# Oryza sativa Os03g0265700 protein (LOC_Os03g15900)

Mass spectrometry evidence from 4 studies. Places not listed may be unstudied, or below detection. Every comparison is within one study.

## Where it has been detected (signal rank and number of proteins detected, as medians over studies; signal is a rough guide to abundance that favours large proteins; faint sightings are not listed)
  shoot (Oryza sativa with Rhizoctonia solani)	#1300 of 4300 (1 study)
  leaf	#1100 of 2900 (3 studies, 760 to 1500)
  shoot	#1400 of 4300 (1 study)
  leaf (Oryza sativa with Magnaporthe oryzae)	#1100 of 2300 (1 study)

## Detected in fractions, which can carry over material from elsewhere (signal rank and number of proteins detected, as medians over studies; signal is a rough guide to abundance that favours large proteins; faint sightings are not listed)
  shoot, extracellular vesicles (Oryza sativa with Rhizoctonia solani)	#510 of 3300 (1 study)
  shoot, extracellular vesicles	#710 of 3900 (1 study)